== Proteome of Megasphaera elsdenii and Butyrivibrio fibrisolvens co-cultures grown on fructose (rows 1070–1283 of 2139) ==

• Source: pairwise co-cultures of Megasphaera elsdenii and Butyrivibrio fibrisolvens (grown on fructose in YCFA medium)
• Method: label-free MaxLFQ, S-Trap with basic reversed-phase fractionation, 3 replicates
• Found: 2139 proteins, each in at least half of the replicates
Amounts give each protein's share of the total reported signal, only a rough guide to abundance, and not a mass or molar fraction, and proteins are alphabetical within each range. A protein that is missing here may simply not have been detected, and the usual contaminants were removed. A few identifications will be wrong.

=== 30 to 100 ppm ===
• AVO73520.1 – nucleotide exchange factor GrpE from Megasphaera elsdenii
• AVO73525.1 – carbohydrate kinase from Megasphaera elsdenii
• AVO73644.1 – peptidase C1 from Megasphaera elsdenii
• AVO73695.1 – bifunctional tRNA (adenosine(37)-N6)-threonylcarbamoyltransferase complex ATPase subunit type 1 TsaE/phosphotransferase from Megasphaera elsdenii
• AVO73758.1 – oxaloacetate decarboxylase from Megasphaera elsdenii
• AVO73763.1 – acyl carrier protein from Megasphaera elsdenii
• AVO73774.1 – LPS export ABC transporter ATP-binding protein from Megasphaera elsdenii
• AVO73785.1 – acyl-ACP--UDP-N-acetylglucosamine O-acyltransferase from Megasphaera elsdenii
• AVO73824.1 – type III pantothenate kinase from Megasphaera elsdenii
• AVO73845.1 – arginine--tRNA ligase from Megasphaera elsdenii
• AVO73847.1 – hypothetical protein C6362_02145 from Megasphaera elsdenii
• AVO73864.1 – hydroxyethylthiazole kinase from Megasphaera elsdenii
• AVO73868.1 – hypothetical protein C6362_02285 from Megasphaera elsdenii
• AVO73875.1 – RNA-binding protein from Megasphaera elsdenii
• AVO73887.1 – amino acid ABC transporter substrate-binding protein from Megasphaera elsdenii
• AVO73890.1 – hypothetical protein C6362_02400 from Megasphaera elsdenii
• AVO73916.1 – histidinol dehydrogenase from Megasphaera elsdenii
• AVO73926.1 – hypothetical protein C6362_02595 from Megasphaera elsdenii
• AVO73934.1 – dicarboxylate/amino acid:cation symporter from Megasphaera elsdenii
• AVO73957.1 – type I 3-dehydroquinate dehydratase from Megasphaera elsdenii
• AVO73959.1 – shikimate kinase from Megasphaera elsdenii
• AVO74011.1 – PTS glucose transporter subunit IIA from Megasphaera elsdenii
• AVO74069.1 – pyridoxamine kinase from Megasphaera elsdenii
• AVO74087.1 – DNA gyrase subunit A from Megasphaera elsdenii
• AVO74156.1 – NAD-dependent isocitrate dehydrogenase from Megasphaera elsdenii
• AVO74173.1 – tRNA uridine-5-carboxymethylaminomethyl(34) synthesis enzyme MnmG from Megasphaera elsdenii
• AVO74202.1 – hypothetical protein C6362_04190 from Megasphaera elsdenii
• AVO74234.1 – 30S ribosomal protein S18 from Megasphaera elsdenii
• AVO74242.1 – hypothetical protein C6362_04400 from Megasphaera elsdenii
• AVO74318.1 – carbon starvation protein A from Megasphaera elsdenii
• AVO74358.1 – carbonic anhydrase from Megasphaera elsdenii
• AVO74411.1 – tyrosine--tRNA ligase from Megasphaera elsdenii
• AVO74424.1 – 50S ribosomal protein L23 from Megasphaera elsdenii
• AVO74429.1 – 50S ribosomal protein L16 from Megasphaera elsdenii
• AVO74433.1 – 50S ribosomal protein L24 from Megasphaera elsdenii
• AVO74438.1 – 50S ribosomal protein L18 from Megasphaera elsdenii
• AVO74441.1 – 50S ribosomal protein L15 from Megasphaera elsdenii
• AVO74458.1 – chain-length determining protein from Megasphaera elsdenii
• AVO74517.1 – PTS mannitol transporter subunit IICBA from Megasphaera elsdenii
• AVO74543.1 – phosphoglycerate dehydrogenase from Megasphaera elsdenii
• AVO74558.1 – DNA-binding protein from Megasphaera elsdenii
• AVO74571.1 – 30S ribosomal protein S12 methylthiotransferase RimO from Megasphaera elsdenii
• AVO74586.1 – pantetheine-phosphate adenylyltransferase from Megasphaera elsdenii
• AVO74594.1 – homoserine dehydrogenase from Megasphaera elsdenii
• AVO74595.1 – homoserine kinase from Megasphaera elsdenii
• AVO74604.1 – amino acid-binding protein from Megasphaera elsdenii
• AVO74651.1 – hypothetical protein C6362_06760 from Megasphaera elsdenii
• AVO74659.1 – DUF1653 domain-containing protein from Megasphaera elsdenii
• AVO74660.1 – translation initiation factor IF-3 from Megasphaera elsdenii
• AVO74780.1 – peptidase M16 from Megasphaera elsdenii
• AVO74787.1 – UDP-N-acetylmuramoyl-L-alanine--D-glutamate ligase from Megasphaera elsdenii
• AVO74788.1 – undecaprenyldiphospho-muramoylpentapeptide beta-N-acetylglucosaminyltransferase from Megasphaera elsdenii
• AVO74815.1 – Holliday junction resolvase RuvX from Megasphaera elsdenii
• AVO74831.1 – UPF0365 family protein from Megasphaera elsdenii
• AVO74868.1 – preprotein translocase subunit YajC from Megasphaera elsdenii
• AVO74874.1 – diaminopimelate decarboxylase from Megasphaera elsdenii
• AVO74894.1 – transcriptional repressor from Megasphaera elsdenii
• AVO74916.1 – 50S ribosomal protein L13 from Megasphaera elsdenii
• AVO74918.1 – alcohol dehydrogenase from Megasphaera elsdenii
• AVO74939.1 – aldehyde dehydrogenase family protein from Megasphaera elsdenii
• AVO74953.1 – DUF3298 domain-containing protein from Megasphaera elsdenii
• AVO75015.1 – preprotein translocase subunit SecA from Megasphaera elsdenii
• AVO75023.1 from Megasphaera elsdenii
• AVO75024.1 – ribosome assembly RNA-binding protein YhbY from Megasphaera elsdenii
• AVO75055.1 – transcriptional repressor from Megasphaera elsdenii
• AVO75062.1 – dihydrolipoamide dehydrogenase from Megasphaera elsdenii
• AVO75067.1 – phosphopentomutase from Megasphaera elsdenii
• AVO75088.1 – glyoxalase from Megasphaera elsdenii
• AVO75205.1 – glucose-1-phosphate thymidylyltransferase from Megasphaera elsdenii
• AVO75232.1 – dihydroorotate dehydrogenase electron transfer subunit from Megasphaera elsdenii
• AVO75238.1 – 30S ribosomal protein S20 from Megasphaera elsdenii
• AVO75317.1 – YicC family protein from Megasphaera elsdenii
• AVO75325.1 – methionyl-tRNA formyltransferase from Megasphaera elsdenii
• AVO75332.1 – bifunctional diaminohydroxyphosphoribosylaminopyrimidine deaminase/5-amino-6-(5-phosphoribosylamino)uracil reductase RibD from Megasphaera elsdenii
• AVO75333.1 – riboflavin synthase from Megasphaera elsdenii
• AVO75378.1 – transcriptional repressor LexA from Megasphaera elsdenii
• AVO75425.1 – hypothetical protein C6362_10990 from Megasphaera elsdenii
• AVO75452.1 – DUF2922 domain-containing protein from Megasphaera elsdenii
• AVO75473.1 – ABC transporter ATP-binding protein from Megasphaera elsdenii
• AVO75486.1 – type I 3-dehydroquinate dehydratase from Megasphaera elsdenii
• CCC74279.1 – putative uncharacterized protein from Megasphaera elsdenii
• CCC74295.1 – peptide chain release factor 2 from Megasphaera elsdenii
• SHH01657.1 – Uncharacterized protein, UPF0371 family from Butyrivibrio fibrisolvens
• SHH02200.1 – hypothetical protein SAMN02745229_00017 from Butyrivibrio fibrisolvens
• SHH04060.1 – Uncharacterized protein, UPF0160 family from Butyrivibrio fibrisolvens
• SHH04335.1 – Glycosyl hydrolases family 43 from Butyrivibrio fibrisolvens
• SHH04764.1 – iron (metal) dependent repressor, DtxR family from Butyrivibrio fibrisolvens
• SHH12756.1 – oligopeptide transport system ATP-binding protein from Butyrivibrio fibrisolvens
• SHH13240.1 – hypothetical protein SAMN02745229_00315 from Butyrivibrio fibrisolvens
• SHH14735.1 – Radical SAM superfamily enzyme, MoaA/NifB/PqqE/SkfB family from Butyrivibrio fibrisolvens
• SHH41264.1 – DNA-binding response regulator, LytR/AlgR family from Butyrivibrio fibrisolvens
• SHH42051.1 – zinc-ribbon domain-containing protein from Butyrivibrio fibrisolvens
• SHH42285.1 – Uncharacterized conserved protein, DUF1015 family from Butyrivibrio fibrisolvens
• SHH44155.1 – Radical SAM superfamily enzyme, MoaA/NifB/PqqE/SkfB family from Butyrivibrio fibrisolvens
• SHH44557.1 – Flavin reductase like domain-containing protein from Butyrivibrio fibrisolvens
• SHH45174.1 – L-ascorbate metabolism protein UlaG, beta-lactamase superfamily from Butyrivibrio fibrisolvens
• SHH45879.1 – simple sugar transport system ATP-binding protein from Butyrivibrio fibrisolvens
• SHH47553.1 – large subunit ribosomal protein L32 from Butyrivibrio fibrisolvens
• SHH48393.1 – ribosome biogenesis GTPase A from Butyrivibrio fibrisolvens
• SHH48467.1 from Butyrivibrio fibrisolvens
• SHH54163.1 – UDP-N-acetylmuramoylalanine--D-glutamate ligase from Butyrivibrio fibrisolvens
• SHH55442.1 – DNA-binding response regulator, OmpR family, contains REC and winged-helix (wHTH) domain from Butyrivibrio fibrisolvens
• SHH57962.1 – Galactose mutarotase from Butyrivibrio fibrisolvens
• SHH58089.1 – O-Glycosyl hydrolase from Butyrivibrio fibrisolvens
• SHH58324.1 – Enterochelin esterase from Butyrivibrio fibrisolvens
• SHH66913.1 – spermidine synthase from Butyrivibrio fibrisolvens
• SHH67197.1 – Carbohydrate binding module (family 6) from Butyrivibrio fibrisolvens
• SHH68075.1 – 3'-5' exoribonuclease from Butyrivibrio fibrisolvens
• SHH68451.1 – UDPglucose--hexose-1-phosphate uridylyltransferase from Butyrivibrio fibrisolvens
• SHH68815.1 – 3-methyl-2-oxobutanoate hydroxymethyltransferase from Butyrivibrio fibrisolvens
• SHH69474.1 – Pyridoxamine 5'-phosphate oxidase from Butyrivibrio fibrisolvens
• SHH70651.1 – hypothetical protein SAMN02745229_00885 from Butyrivibrio fibrisolvens
• SHH70846.1 – ATP-dependent Clp protease ATP-binding subunit ClpX from Butyrivibrio fibrisolvens
• SHH82384.1 – cyclase from Butyrivibrio fibrisolvens
• SHH82946.1 – anthranilate synthase component 2 from Butyrivibrio fibrisolvens
• SHH83840.1 – tryptophan synthase beta chain from Butyrivibrio fibrisolvens
• SHH85202.1 – fructokinase from Butyrivibrio fibrisolvens
• SHH85878.1 – Beta-xylosidase from Butyrivibrio fibrisolvens
• SHH88132.1 – ribose 5-phosphate isomerase B from Butyrivibrio fibrisolvens
• SHH88557.1 – Protein of unknown function from Butyrivibrio fibrisolvens
• SHH89033.1 – 3-dehydroquinate synthase from Butyrivibrio fibrisolvens
• SHH90035.1 – Cellulose binding domain-containing protein from Butyrivibrio fibrisolvens
• SHH90525.1 – Polysaccharide deacetylase from Butyrivibrio fibrisolvens
• SHH94044.1 – probable phosphoglycerate mutase from Butyrivibrio fibrisolvens
• SHH94402.1 – carbamoyl-phosphate synthase large subunit from Butyrivibrio fibrisolvens
• SHH94440.1 – cytidine deaminase from Butyrivibrio fibrisolvens
• SHI03142.1 – Radical SAM superfamily enzyme YgiQ, UPF0313 family from Butyrivibrio fibrisolvens
• SHI03892.1 – dTDP-4-amino-4,6-dideoxygalactose transaminase from Butyrivibrio fibrisolvens
• SHI04586.1 – Spore germination protein YaaH from Butyrivibrio fibrisolvens
• SHI10664.1 – methyl-accepting chemotaxis protein from Butyrivibrio fibrisolvens
• SHI11147.1 – hypothetical protein SAMN02745229_01469 from Butyrivibrio fibrisolvens
• SHI11899.1 – uridine kinase from Butyrivibrio fibrisolvens
• SHI12732.1 – Cellulose biosynthesis protein BcsQ from Butyrivibrio fibrisolvens
• SHI12994.1 – UDPglucose 6-dehydrogenase from Butyrivibrio fibrisolvens
• SHI15088.1 – RNA polymerase primary sigma factor from Butyrivibrio fibrisolvens
• SHI15155.1 – DNA ligase (NAD+) from Butyrivibrio fibrisolvens
• SHI15188.1 – DNA-binding transcriptional regulator, MarR family from Butyrivibrio fibrisolvens
• SHI15275.1 – hypothetical protein SAMN02745229_01689 from Butyrivibrio fibrisolvens
• SHI15396.1 – flagellar biosynthesis protein FlhF from Butyrivibrio fibrisolvens
• SHI15551.1 – flagellar hook-length control protein FliK from Butyrivibrio fibrisolvens
• SHI15886.1 – basic membrane protein A from Butyrivibrio fibrisolvens
• SHI16014.1 – Uncharacterized membrane protein from Butyrivibrio fibrisolvens
• SHI17233.1 – 3-hydroxyacyl-[acyl-carrier-protein] dehydratase from Butyrivibrio fibrisolvens
• SHI17447.1 – flagellar hook-associated protein 2 from Butyrivibrio fibrisolvens
• SHI17657.1 – raffinose/stachyose/melibiose transport system permease protein from Butyrivibrio fibrisolvens
• SHI18622.1 – dihydropteroate synthase from Butyrivibrio fibrisolvens
• SHI18800.1 – fibro-slime domain-containing protein/pilin isopeptide linkage domain-containing protein from Butyrivibrio fibrisolvens
• SHI20015.1 – Cytidylate kinase from Butyrivibrio fibrisolvens
• SHI20082.1 – DNA-binding transcriptional regulator, XRE-family HTH domain from Butyrivibrio fibrisolvens
• SHI20397.1 – phosphocarrier protein from Butyrivibrio fibrisolvens
• SHI20726.1 – ribosomal protein L11 methyltransferase from Butyrivibrio fibrisolvens
• SHI20800.1 – heat-inducible transcription repressor HrcA from Butyrivibrio fibrisolvens
• SHI21811.1 – tRNA-Thr(GGU) m(6)t(6)A37 methyltransferase TsaA from Butyrivibrio fibrisolvens
• SHI21986.1 – Putative restriction endonuclease from Butyrivibrio fibrisolvens
• SHI22836.1 – 3-isopropylmalate/(R)-2-methylmalate dehydratase large subunit from Butyrivibrio fibrisolvens
• SHI25149.1 – hypothetical protein SAMN02745229_02405 from Butyrivibrio fibrisolvens
• SHI25959.1 – 1,4-alpha-glucan branching enzyme from Butyrivibrio fibrisolvens
• SHI26138.1 – uncharacterized protein TIGR03905 from Butyrivibrio fibrisolvens
• SHI27649.1 from Butyrivibrio fibrisolvens
• SHI27689.1 – hypothetical protein SAMN02745229_02663 from Butyrivibrio fibrisolvens
• SHI27928.1 – Nicotinamidase-related amidase from Butyrivibrio fibrisolvens
• SHI28332.1 – dTDP-4-dehydrorhamnose 3,5-epimerase from Butyrivibrio fibrisolvens
• SHI28400.1 – CDP-glucose 4,6-dehydratase from Butyrivibrio fibrisolvens
• SHI29102.1 – Uncharacterized membrane protein YesL from Butyrivibrio fibrisolvens
• SHI29135.1 – SH3 domain-containing protein from Butyrivibrio fibrisolvens
• SHI29155.1 – carbohydrate diacid regulator from Butyrivibrio fibrisolvens
• SHI36343.1 – RNA methyltransferase, TrmH family from Butyrivibrio fibrisolvens
• SHI36380.1 – pyrroline-5-carboxylate reductase from Butyrivibrio fibrisolvens
• SHI39901.1 – trk system potassium uptake protein TrkA from Butyrivibrio fibrisolvens
• SHI40120.1 – beta-galactosidase from Butyrivibrio fibrisolvens
• SHI43537.1 – starch phosphorylase from Butyrivibrio fibrisolvens
• SHI46249.1 – glutamine synthetase from Butyrivibrio fibrisolvens
• SHI47113.1 – Glycosidase from Butyrivibrio fibrisolvens
• SHI47229.1 – hypothetical protein SAMN02745229_03148 from Butyrivibrio fibrisolvens
• SHI47381.1 – carbamoyl-phosphate synthase large subunit from Butyrivibrio fibrisolvens
• SHI49493.1 – acetyl-CoA carboxylase carboxyl transferase subunit alpha from Butyrivibrio fibrisolvens
• SHI50159.1 – tRNA (guanine-N7-)-methyltransferase from Butyrivibrio fibrisolvens
• SHI51755.1 – cell division protease FtsH from Butyrivibrio fibrisolvens
• SHI52174.1 – catabolite repression HPr-like protein from Butyrivibrio fibrisolvens
• SHI53361.1 – F-type H+-transporting ATPase subunit c from Butyrivibrio fibrisolvens
• SHI53950.1 – serine protease Do from Butyrivibrio fibrisolvens
• SHI55703.1 – replication restart DNA helicase PriA from Butyrivibrio fibrisolvens
• SHI56557.1 – tRNA uridine 5-carboxymethylaminomethyl modification enzyme from Butyrivibrio fibrisolvens
• SHI56639.1 – chromosome partitioning protein from Butyrivibrio fibrisolvens
• SHI58092.1 – diguanylate cyclase (GGDEF) domain-containing protein from Butyrivibrio fibrisolvens
• SHI63044.1 – EDD domain protein, DegV family from Butyrivibrio fibrisolvens
• SHI65757.1 – NADH-FMN oxidoreductase RutF, flavin reductase (DIM6/NTAB) family from Butyrivibrio fibrisolvens
• SHI69635.1 – starch phosphorylase from Butyrivibrio fibrisolvens
• SHI70073.1 – iron(III) transport system permease protein from Butyrivibrio fibrisolvens
• SHI70834.1 – multiple sugar transport system permease protein from Butyrivibrio fibrisolvens
• SHI71044.1 – methylthioribose-1-phosphate isomerase from Butyrivibrio fibrisolvens
• SHI73211.1 – 2-C-methyl-D-erythritol 4-phosphate cytidylyltransferase from Butyrivibrio fibrisolvens
• SHI73367.1 – formate/nitrite transporter from Butyrivibrio fibrisolvens
• SHI76470.1 – Predicted oxidoreductase of the aldo/keto reductase family from Butyrivibrio fibrisolvens
• SHI77776.1 – acetolactate synthase, large subunit from Butyrivibrio fibrisolvens
• SHI77806.1 – 5-methyltetrahydrofolate--homocysteine methyltransferase from Butyrivibrio fibrisolvens
• SHI77936.1 – F-type H+-transporting ATPase subunit gamma from Butyrivibrio fibrisolvens
• SHI80460.1 – putative ABC transport system ATP-binding protein from Butyrivibrio fibrisolvens
• SHI80624.1 – Methyl-accepting chemotaxis protein from Butyrivibrio fibrisolvens
• SHI82102.1 – ribose transport system ATP-binding protein from Butyrivibrio fibrisolvens
• SHI84498.1 – 4-hydroxy-3-methylbut-2-enyl diphosphate reductase from Butyrivibrio fibrisolvens
• SHI84974.1 – electron transport complex, RnfABCDGE type, B subunit from Butyrivibrio fibrisolvens
• SHI90179.1 – methionyl-tRNA formyltransferase from Butyrivibrio fibrisolvens
• SHI90616.1 – uridine kinase from Butyrivibrio fibrisolvens
• SHI92086.1 – Methyltransferase domain-containing protein from Butyrivibrio fibrisolvens
• SHI93876.1 – endoglucanase from Butyrivibrio fibrisolvens
• SHI96412.1 – Membrane protease subunit, stomatin/prohibitin family, contains C-terminal Zn-ribbon domain from Butyrivibrio fibrisolvens
• SHI96814.1 – chromosome partitioning protein from Butyrivibrio fibrisolvens
• SHI97349.1 – hypothetical protein SAMN02745229_03920 from Butyrivibrio fibrisolvens
• SHI99385.1 – hypothetical protein SAMN02745229_03947 from Butyrivibrio fibrisolvens
• SHJ03046.1 – tagaturonate reductase from Butyrivibrio fibrisolvens
• SHJ06799.1 – hypothetical protein SAMN02745229_04052 from Butyrivibrio fibrisolvens
• SHJ07803.1 – Acetyltransferase (GNAT) family protein from Butyrivibrio fibrisolvens
• WP_014016919.1 – DUF4127 family protein from Megasphaera elsdenii